MOSPD2 – Motile sperm domain containing 2 in Bos taurus

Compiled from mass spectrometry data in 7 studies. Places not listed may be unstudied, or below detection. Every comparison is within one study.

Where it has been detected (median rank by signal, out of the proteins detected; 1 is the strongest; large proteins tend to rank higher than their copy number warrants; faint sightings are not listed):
• embryo; no. 1200 of 1700 (1 study)
• myoblasts; no. 2100 of 4800 (1 study)
• sperm; no. 1300 of 2000 (2 studies, 940 to 1700)
• granulosa cells; no. 2500 of 4100 (1 study)
• testis; no. 3000 of 4400 (1 study)
• kidney; no. 3500 of 5200 (1 study)